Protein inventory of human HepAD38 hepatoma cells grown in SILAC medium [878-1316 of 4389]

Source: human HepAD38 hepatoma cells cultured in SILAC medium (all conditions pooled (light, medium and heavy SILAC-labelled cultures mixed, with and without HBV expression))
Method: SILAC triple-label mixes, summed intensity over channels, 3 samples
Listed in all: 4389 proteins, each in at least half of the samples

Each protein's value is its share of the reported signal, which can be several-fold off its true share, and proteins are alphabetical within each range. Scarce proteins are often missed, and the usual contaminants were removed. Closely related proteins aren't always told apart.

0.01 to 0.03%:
ABHD10 Palmitoyl-protein thioesterase ABHD10, mitochondrial
ABHD14B Putative protein-lysine deacylase ABHD14B
ACAD9 Complex I assembly factor ACAD9, mitochondrial
ACADS Short-chain specific acyl-CoA dehydrogenase, mitochondrial
ACBD3 Golgi resident protein GCP60
ACOT9 Acyl-coenzyme A thioesterase 9, mitochondrial
ACSL1 Long-chain-fatty-acid--CoA ligase 1
ACTL6A Actin-like protein 6A
ACTR1A Alpha-centractin
ADAR Double-stranded RNA-specific adenosine deaminase
ADH4 All-trans-retinol dehydrogenase [NAD(+)] ADH4
ADH6 Alcohol dehydrogenase 6
ADSL Adenylosuccinate lyase
AFDN Afadin
AFG3L2 Mitochondrial inner membrane m-AAA protease component AFG3L2
AGK Acylglycerol kinase, mitochondrial
AGR2 Anterior gradient protein 2 homolog
AIFM2 Ferroptosis suppressor protein 1
AKR7A2 Aflatoxin B1 aldehyde reductase member 2
ALDH5A1 Succinate-semialdehyde dehydrogenase, mitochondrial
ALDH6A1 Methylmalonate-semialdehyde/malonate-semialdehyde dehydrogenase [acylating], mitochondrial
ANXA11 Annexin A11
ANXA7 Annexin A7
AP1G1 AP-1 complex subunit gamma-1
AP1M1 AP-1 complex subunit mu-1
AP2A1 AP-2 complex subunit alpha-1
AP3B1 AP-3 complex subunit beta-1
API5 Apoptosis inhibitor 5
APOE Apolipoprotein E
ARFGEF2 Brefeldin A-inhibited guanine nucleotide-exchange protein 2
ARL1 ADP-ribosylation factor-like protein 1
ARMT1 Damage-control phosphatase ARMT1
ARPC1B Actin-related protein 2/3 complex subunit 1B
ARPC3 Actin-related protein 2/3 complex subunit 3
ARPC4 Actin-related protein 2/3 complex subunit 4
ASL Argininosuccinate lyase
ASS1 Argininosuccinate synthase
ATAD3A ATPase family AAA domain-containing protein 3A
ATP1B3 Sodium/potassium-transporting ATPase subunit beta-3
ATP5F1D ATP synthase F(1) complex subunit delta, mitochondrial
ATP5MF ATP synthase F(0) complex subunit f, mitochondrial
ATP5MG ATP synthase F(0) complex subunit g, mitochondrial
ATP6V1B2 V-type proton ATPase subunit B, brain isoform
ATXN10 Ataxin-10
BAG6 Large proline-rich protein BAG6
BAX Apoptosis regulator BAX
BCCIP BRCA2 and CDKN1A-interacting protein
BLVRA Biliverdin reductase A
BOLA2 BolA-like protein 2
BPNT1 3'(2'),5'-bisphosphate nucleotidase 1
BZW1 eIF5-mimic protein 2
CAPRIN1 Caprin-1
CAPZA2 F-actin-capping protein subunit alpha-2
CARHSP1 Calcium-regulated heat-stable protein 1
CBX3 Chromobox protein homolog 3
CCDC47 PAT complex subunit CCDC47
CDC42 Cell division control protein 42 homolog
CDK1 Cyclin-dependent kinase 1
CEBPZ CCAAT/enhancer-binding protein zeta
CES2 Cocaine esterase
CFL2 Cofilin-2
CHCHD3 MICOS complex subunit MIC19
CISD1 CDGSH iron-sulfur domain-containing protein 1
CKAP5 Cytoskeleton-associated protein 5
CLINT1 Clathrin interactor 1
CLUH Clustered mitochondria protein homolog
COLGALT1 Procollagen galactosyltransferase 1
COMT Catechol O-methyltransferase
COPS4 COP9 signalosome complex subunit 4
CORO1B Coronin-1B
COX5B Cytochrome c oxidase subunit 5B, mitochondrial
CPD Carboxypeptidase D
CPSF6 Cleavage and polyadenylation specificity factor subunit 6
CPT2 Carnitine O-palmitoyltransferase 2, mitochondrial
CRK Adapter molecule crk
CRKL Crk-like protein
CTNNA1 Catenin alpha-1
CTPS1 CTP synthase 1
CTSH Pro-cathepsin H
CTTN Src substrate cortactin
CUL3 Cullin-3
CYP51A1 Lanosterol 14-alpha demethylase
DBN1 Drebrin
DCTN1 Dynactin subunit 1
DCTN2 Dynactin subunit 2
DDX23 Probable ATP-dependent RNA helicase DDX23
DDX27 Probable ATP-dependent RNA helicase DDX27
DDX39A ATP-dependent RNA helicase DDX39A
DDX3X ATP-dependent RNA helicase DDX3X
DDX46 Probable ATP-dependent RNA helicase DDX46
DDX47 Probable ATP-dependent RNA helicase DDX47
DHCR24 Delta(24)-sterol reductase
DHCR7 7-dehydrocholesterol reductase
DHX30 ATP-dependent RNA helicase DHX30
DIABLO Diablo IAP-binding mitochondrial protein
DIS3 Exosome complex exonuclease RRP44
DNAJB1 DnaJ homolog subfamily B member 1
DNAJC10 DnaJ homolog subfamily C member 10
DNAJC5 DnaJ homolog subfamily C member 5
DNAJC9 DnaJ homolog subfamily C member 9
DNM1L Dynamin-1-like protein
DNM3 Dynamin-3
DRG1 Developmentally-regulated GTP-binding protein 1
DSG2 Desmoglein-2
DTYMK Thymidylate kinase
DYNC1I2 Cytoplasmic dynein 1 intermediate chain 2
ECI2 Enoyl-CoA delta isomerase 2
ECPAS Proteasome adapter and scaffold protein ECM29
EHD1 EH domain-containing protein 1
EHHADH Peroxisomal bifunctional enzyme
EIF1AX/EIF1AY Eukaryotic translation initiation factor 1A, X-chromosomal
EIF2A Eukaryotic translation initiation factor 2A
EIF3H Eukaryotic translation initiation factor 3 subunit H
EIF3M Eukaryotic translation initiation factor 3 subunit M
EIF4A2 Eukaryotic initiation factor 4A-II
EIF4G2 Eukaryotic translation initiation factor 4 gamma 2
EIF5 Eukaryotic translation initiation factor 5
ELP1 Elongator complex protein 1
EMC1 ER membrane protein complex subunit 1
EPCAM Epithelial cell adhesion molecule
ERGIC1 Endoplasmic reticulum-Golgi intermediate compartment protein 1
ERLIN2 Erlin-2
EWSR1 RNA-binding protein EWS
EXOSC3 Exosome complex component RRP40
FAM169A Soluble lamin-associated protein of 75 kDa
FERMT2 Fermitin family homolog 2
FKBP10 Peptidyl-prolyl cis-trans isomerase FKBP10
FKBP2 Peptidyl-prolyl cis-trans isomerase FKBP2
FLOT1 Flotillin-1
FTH1 Ferritin heavy chain
FUBP3 Far upstream element-binding protein 3
FXR1 RNA-binding protein FXR1
GAPVD1 GTPase-activating protein and VPS9 domain-containing protein 1
GCLC Glutamate--cysteine ligase catalytic subunit
GCSH Glycine cleavage system H protein, mitochondrial
GDI1 Rab GDP dissociation inhibitor alpha
GEMIN5 Gem-associated protein 5
GFM1 Elongation factor G, mitochondrial
GFUS GDP-L-fucose synthase
GGA2 ADP-ribosylation factor-binding protein GGA2
GK/GK3 Glycerol kinase
GLG1 Golgi apparatus protein 1
GLO1 Lactoylglutathione lyase
GLRX5 Glutaredoxin-related protein 5, mitochondrial
GMFB Glia maturation factor beta
GORASP2 Golgi reassembly-stacking protein 2
GPC3 Glypican-3
GPS1 COP9 signalosome complex subunit 1
GRB2 Growth factor receptor-bound protein 2
GSPT1 Eukaryotic peptide chain release factor GTP-binding subunit ERF3A
GSTT1 Glutathione S-transferase theta-1
H1-10 Histone H1.10
H1-4 Histone H1.4
H2AC18/H2AC20 Histone H2A type 2-A
HAGH Hydroxyacylglutathione hydrolase, mitochondrial
HARS1 Histidine--tRNA ligase, cytoplasmic
HEXA Beta-hexosaminidase subunit alpha
HGD Homogentisate 1,2-dioxygenase
HIBCH 3-hydroxyisobutyryl-CoA hydrolase, mitochondrial
HIGD1A HIG1 domain family member 1A, mitochondrial
HINT2 Adenosine 5'-monophosphoramidase HINT2
HKDC1 Hexokinase HKDC1
HNRNPAB Heterogeneous nuclear ribonucleoprotein A/B
HNRNPUL1 Heterogeneous nuclear ribonucleoprotein U-like protein 1
HP1BP3 Heterochromatin protein 1-binding protein 3
HSD17B2 17-beta-hydroxysteroid dehydrogenase type 2
HSPA4L Heat shock 70 kDa protein 4L
HSPB1 Heat shock protein beta-1
HUWE1 E3 ubiquitin-protein ligase HUWE1
IDE Insulin-degrading enzyme
IDH3B Isocitrate dehydrogenase [NAD] subunit beta, mitochondrial
IKBIP Inhibitor of nuclear factor kappa-B kinase-interacting protein
ILVBL 2-hydroxyacyl-CoA lyase 2
IPO9 Importin-9
IST1 IST1 homolog
ISYNA1 Inositol-3-phosphate synthase 1
ITGB1 Integrin beta-1
ITPR2 Inositol 1,4,5-trisphosphate-gated calcium channel ITPR2
IVD Isovaleryl-CoA dehydrogenase, mitochondrial
JUP Junction plakoglobin
KIFC1 Kinesin-like protein KIFC1
KPNA2 Importin subunit alpha-1
KPNA3 Importin subunit alpha-4
LAMC1 Laminin subunit gamma-1
LAMP1 Lysosome-associated membrane glycoprotein 1
LAMP2 Lysosome-associated membrane glycoprotein 2
LASP1 LIM and SH3 domain protein 1
LMO7 LIM domain only protein 7
LUC7L3 Luc7-like protein 3
LYAR Cell growth-regulating nucleolar protein
LYPLA2 Acyl-protein thioesterase 2
MANF Mesencephalic astrocyte-derived neurotrophic factor
MAOA Amine oxidase [flavin-containing] A
MAP4 Microtubule-associated protein 4
MAPK3 Mitogen-activated protein kinase 3
MAT1A S-adenosylmethionine synthase isoform type-1
MCM5 DNA replication licensing factor MCM5
MGST1 Microsomal glutathione S-transferase 1
MGST2 Microsomal glutathione S-transferase 2
MIX23 Protein MIX23
MLEC Malectin
MOV10 Helicase MOV-10
MPI Mannose-6-phosphate isomerase
MRPL37 Large ribosomal subunit protein mL37
MRPL4 Large ribosomal subunit protein uL4m
MRPL45 Large ribosomal subunit protein mL45
MRPS22 Small ribosomal subunit protein mS22
MRPS27 Small ribosomal subunit protein mS27
MRPS35 Small ribosomal subunit protein mS35
MRTO4 mRNA turnover protein 4 homolog
MSH2 DNA mismatch repair protein Msh2
MTAP S-methyl-5'-thioadenosine phosphorylase
MTDH Protein LYRIC
MTHFD1L Monofunctional C1-tetrahydrofolate synthase, mitochondrial
MTREX Exosome RNA helicase MTR4
MYG1 MYG1 exonuclease
MYH14 Myosin-14
NAA15 N-alpha-acetyltransferase 15, NatA auxiliary subunit
NADK2 NAD kinase 2, mitochondrial
NAPA Alpha-soluble NSF attachment protein
NAXE NAD(P)H-hydrate epimerase
NCBP1 Nuclear cap-binding protein subunit 1
NCEH1 Neutral cholesterol ester hydrolase 1
NDUFA10 NADH dehydrogenase [ubiquinone] 1 alpha subcomplex subunit 10, mitochondrial
NDUFA12 NADH dehydrogenase [ubiquinone] 1 alpha subcomplex subunit 12
NDUFA13 NADH dehydrogenase [ubiquinone] 1 alpha subcomplex subunit 13
NDUFB10 NADH dehydrogenase [ubiquinone] 1 beta subcomplex subunit 10
NDUFB11 NADH dehydrogenase [ubiquinone] 1 beta subcomplex subunit 11, mitochondrial
NDUFV1 NADH dehydrogenase [ubiquinone] flavoprotein 1, mitochondrial
NDUFV2 NADH dehydrogenase [ubiquinone] flavoprotein 2, mitochondrial
NNT NAD(P) transhydrogenase, mitochondrial
NOL6 Nucleolar protein 6
NOP2 28S rRNA (cytosine(4447)-C(5))-methyltransferase
NSDHL Sterol-4-alpha-carboxylate 3-dehydrogenase, decarboxylating
NSFL1C NSFL1 cofactor p47
NUBP2 Cytosolic Fe-S cluster assembly factor NUBP2
NUDT5 ADP-sugar pyrophosphatase
NUP133 Nuclear pore complex protein Nup133
NUP155 Nuclear pore complex protein Nup155
NUP210 Nuclear pore membrane glycoprotein 210
NUP98 Nuclear pore complex protein Nup98-Nup96
NUTF2 Nuclear transport factor 2
OGDH 2-oxoglutarate dehydrogenase complex component E1
OPLAH 5-oxoprolinase
PABPC4 Polyadenylate-binding protein 4
PACSIN2 Protein kinase C and casein kinase substrate in neurons protein 2
PAK2 Serine/threonine-protein kinase PAK 2
PAPSS1 Bifunctional 3'-phosphoadenosine 5'-phosphosulfate synthase 1
PCBP2 Poly(rC)-binding protein 2
PCCA Propionyl-CoA carboxylase alpha chain, mitochondrial
PCCB Propionyl-CoA carboxylase beta chain, mitochondrial
PCK1 Phosphoenolpyruvate carboxykinase, cytosolic [GTP]
PCYT2 Ethanolamine-phosphate cytidylyltransferase
PDCD5 Programmed cell death protein 5
PDHX Pyruvate dehydrogenase protein X component, mitochondrial
PDXK Pyridoxal kinase
PECR Peroxisomal trans-2-enoyl-CoA reductase
PELP1 Proline-, glutamic acid- and leucine-rich protein 1
PES1 Pescadillo homolog
PGAM5 Serine/threonine-protein phosphatase PGAM5, mitochondrial
PGLS 6-phosphogluconolactonase
PGM2 Phosphopentomutase
PGRMC2 Membrane-associated progesterone receptor component 2
PHPT1 14 kDa phosphohistidine phosphatase
PIPOX Peroxisomal sarcosine oxidase
PKLR Pyruvate kinase PKLR
PMPCA Mitochondrial-processing peptidase subunit alpha
PNN Pinin
PNPT1 Polyribonucleotide nucleotidyltransferase 1, mitochondrial
POLR2H DNA-directed RNA polymerases I, II, and III subunit RPABC3
PPA2 Inorganic pyrophosphatase 2, mitochondrial
PPAT Amidophosphoribosyltransferase
PPIL1 Peptidyl-prolyl cis-trans isomerase-like 1
PPP1R7 Protein phosphatase 1 regulatory subunit 7
PPP2CA/PPP2CB Serine/threonine-protein phosphatase 2A catalytic subunit alpha isoform
PPP2R2A Serine/threonine-protein phosphatase 2A 55 kDa regulatory subunit B alpha isoform
PREP Prolyl endopeptidase
PRPF40A Pre-mRNA-processing factor 40 homolog A
PRRC1 Protein PRRC1
PRXL2A Peroxiredoxin-like 2A
PSMB2 Proteasome subunit beta type-2
PSMB6 Proteasome subunit beta type-6
PSME3 Proteasome activator complex subunit 3
PTCD3 Small ribosomal subunit protein mS39
PTGES3 Prostaglandin E synthase 3
PTPN1 Tyrosine-protein phosphatase non-receptor type 1
PTRH2 Peptidyl-tRNA hydrolase 2, mitochondrial
PURA Transcriptional activator protein Pur-alpha
PUS1 Pseudouridylate synthase 1 homolog
PYCR2 Pyrroline-5-carboxylate reductase 2
QNG1 Queuosine 5'-phosphate N-glycosylase/hydrolase
RAB10 Ras-related protein Rab-10
RAB1B Ras-related protein Rab-1B
RABGGTA Geranylgeranyl transferase type-2 subunit alpha
RAC1/RAC2 Ras-related C3 botulinum toxin substrate 1
RAD23B UV excision repair protein RAD23 homolog B
RAD50 DNA repair protein RAD50
RANBP1 Ran-specific GTPase-activating protein
RBBP4 Histone-binding protein RBBP4
RBM25 RNA-binding protein 25
RBM3 RNA-binding protein 3
RCC2 Protein RCC2
RCN1 Reticulocalbin-1
RDH11 Retinol dehydrogenase 11
RDX Radixin
RETSAT All-trans-retinol 13,14-reductase
RNH1 Ribonuclease inhibitor
RNPEP Aminopeptidase B
RNPS1 RNA-binding protein with serine-rich domain 1
RO60 RNA-binding protein RO60
RPA1 Replication protein A 70 kDa DNA-binding subunit
RPL28 Large ribosomal subunit protein eL28
RPL29 Large ribosomal subunit protein eL29
RPL30 Large ribosomal subunit protein eL30
RPL34 Large ribosomal subunit protein eL34
RPL35A Large ribosomal subunit protein eL33
RPS23 Small ribosomal subunit protein uS12
RPS27 Small ribosomal subunit protein eS27
RRP12 RRP12-like protein
RRS1 Ribosome biogenesis regulatory protein homolog
RTRAF RNA transcription, translation and transport factor protein
SAFB Scaffold attachment factor B1
SAMHD1 Deoxynucleoside triphosphate triphosphohydrolase SAMHD1
SAR1A Small COPII coat GTPase SAR1A
SAR1B Small COPII coat GTPase SAR1B
SARS2 Serine--tRNA ligase, mitochondrial
SART3 Spliceosome associated factor 3, U4/U6 recycling protein
SBDS Ribosome maturation protein SBDS
SCCPDH Saccharopine dehydrogenase-like oxidoreductase
SCRN1 Secernin-1
SEC61A1 Protein transport protein Sec61 subunit alpha isoform 1
SEC61B Protein transport protein Sec61 subunit beta
SEC63 Translocation protein SEC63 homolog
SEL1L Protein sel-1 homolog 1
SEPTIN11 Septin-11
SERPINA3 Alpha-1-antichymotrypsin
SF1 Splicing factor 1
SFN 14-3-3 protein sigma
SFXN3 Sideroflexin-3
SLC16A1 Monocarboxylate transporter 1
SLC25A6 ADP/ATP translocase 3
SLC7A5 Large neutral amino acids transporter small subunit 1
SMC1A Structural maintenance of chromosomes protein 1A
SMC4 Structural maintenance of chromosomes protein 4
SNRNP40 U5 small nuclear ribonucleoprotein 40 kDa protein
SNRPA U1 small nuclear ribonucleoprotein A
SNRPA1 U2 small nuclear ribonucleoprotein A'
SNRPE Small nuclear ribonucleoprotein E
SNRPN/SNRPB Small nuclear ribonucleoprotein-associated protein N
SPAG9 C-Jun-amino-terminal kinase-interacting protein 4
SQOR Sulfide:quinone oxidoreductase, mitochondrial
SRM Spermidine synthase
SRP54 Signal recognition particle subunit SRP54
SRP72 Signal recognition particle subunit SRP72
SRRM2 Serine/arginine repetitive matrix protein 2
SRSF3 Serine/arginine-rich splicing factor 3
SRSF9 Serine/arginine-rich splicing factor 9
SSR1 Translocon-associated protein subunit alpha
STAM Signal transducing adapter molecule 1
STRN3 Striatin-3
STT3B Dolichyl-diphosphooligosaccharide--protein glycosyltransferase subunit STT3B
SUCLA2 Succinate--CoA ligase [ADP-forming] subunit beta, mitochondrial
SUCLG1 Succinate--CoA ligase [ADP/GDP-forming] subunit alpha, mitochondrial
SUGT1 Protein SGT1 homolog
SUMO1 Small ubiquitin-related modifier 1
SUMO2 Small ubiquitin-related modifier 2
SUPT6H Transcription elongation factor SPT6
TBCB Tubulin-folding cofactor B
TBCD Tubulin-specific chaperone D
TBRG4 FAST kinase domain-containing protein 4
TECR Very-long-chain enoyl-CoA reductase
TFAM Transcription factor A, mitochondrial
TGM2 Protein-glutamine gamma-glutamyltransferase 2
TIMM44 Mitochondrial import inner membrane translocase subunit TIM44
TIMM50 Mitochondrial import inner membrane translocase subunit TIM50
TM9SF3 Transmembrane 9 superfamily member 3
TMED7 Transmembrane emp24 domain-containing protein 7
TMEM214 Transmembrane protein 214
TMEM43 Transmembrane protein 43
TMOD3 Tropomodulin-3
TMPO Lamina-associated polypeptide 2, isoform alpha
TMT1A Thiol S-methyltransferase TMT1A
TMX1 Thioredoxin-related transmembrane protein 1
TNPO1 Transportin-1
TOMM34 Mitochondrial import receptor subunit TOM34
TOR1AIP1 Torsin-1A-interacting protein 1
TPP1 Tripeptidyl-peptidase 1
TRIM25 E3 ubiquitin/ISG15 ligase TRIM25
TSNAX Translin-associated protein X
TTC38 Tetratricopeptide repeat protein 38
TXNDC12 Thioredoxin domain-containing protein 12
U2SURP U2 snRNP-associated SURP motif-containing protein
UBA6 Ubiquitin-like modifier-activating enzyme 6
UBE2I SUMO-conjugating enzyme UBC9
UBE2K Ubiquitin-conjugating enzyme E2 K
UBXN4 UBX domain-containing protein 4
UCHL3 Ubiquitin carboxyl-terminal hydrolase isozyme L3
UFL1 E3 UFM1-protein ligase 1
UQCRB Cytochrome b-c1 complex subunit 7
UROD Uroporphyrinogen decarboxylase
USP39 Ubiquitin carboxyl-terminal hydrolase 39
UTP15 U3 small nucleolar RNA-associated protein 15 homolog
VBP1 Prefoldin subunit 3
VPS26A Vacuolar protein sorting-associated protein 26A
VSNL1 Visinin-like protein 1
VTA1 Vacuolar protein sorting-associated protein VTA1 homolog
XPO5 Exportin-5
XPO7 Exportin-7
ZC3H15 Zinc finger CCCH domain-containing protein 15
ZC3HAV1 Zinc finger CCCH-type antiviral protein 1
ZMPSTE24 CAAX prenyl protease 1 homolog
ZNF638 Zinc finger protein 638

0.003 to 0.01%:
ACOT7 Cytosolic acyl coenzyme A thioester hydrolase
ADSS2 Adenylosuccinate synthetase isozyme 2
BTF3 Transcription factor BTF3
COPS3 COP9 signalosome complex subunit 3
CSNK2A2 Casein kinase II subunit alpha'
CUL1 Cullin-1
DDRGK1 DDRGK domain-containing protein 1
FKBP5 Peptidyl-prolyl cis-trans isomerase FKBP5
FTO Alpha-ketoglutarate-dependent dioxygenase FTO
GOLGB1 Golgin subfamily B member 1
IGSF1 Immunoglobulin superfamily member 1
LAS1L Ribosomal biogenesis protein LAS1L
MAN1A1 Mannosyl-oligosaccharide 1,2-alpha-mannosidase IA
MMS19 MMS19 nucleotide excision repair protein homolog
MRPL41 Large ribosomal subunit protein mL41
MYO1D Unconventional myosin-Id
NDUFA2 NADH dehydrogenase [ubiquinone] 1 alpha subcomplex subunit 2
NUP107 Nuclear pore complex protein Nup107
NUP160 Nuclear pore complex protein Nup160
PACSIN3 Protein kinase C and casein kinase substrate in neurons protein 3
PAFAH1B1 Platelet-activating factor acetylhydrolase IB subunit beta
PICALM Phosphatidylinositol-binding clathrin assembly protein
PSMD4 26S proteasome non-ATPase regulatory subunit 4
SEC24A Protein transport protein Sec24A
SEC24D Protein transport protein Sec24D
SHPK Sedoheptulokinase
TUBG1/TUBG2 Tubulin gamma-1 chain